## Trypanosoma cruzi TCDM_01633 – Present in the outer mitochondrial membrane proteome 13

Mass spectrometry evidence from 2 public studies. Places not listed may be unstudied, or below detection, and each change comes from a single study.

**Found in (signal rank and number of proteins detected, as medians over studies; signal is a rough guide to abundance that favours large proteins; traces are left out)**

• cultured cells (Trypanosoma cruzi with Rattus norvegicus)	no. 1500 of 3100 (1 study)
• cultured cells	no. 1800 of 3400 (2 studies, 1500 to 2000)

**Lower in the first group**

• cell-derived trypomastigotes vs epimastigotes [Trypanosoma cruzi Sylvio X10 cell culture-derived trypomastigotes from infected H9-C2 cardiomyocyte cultures vs Trypanosoma cruzi Sylvio X10 epimastigotes from axenic culture]: 1.4x (n=4)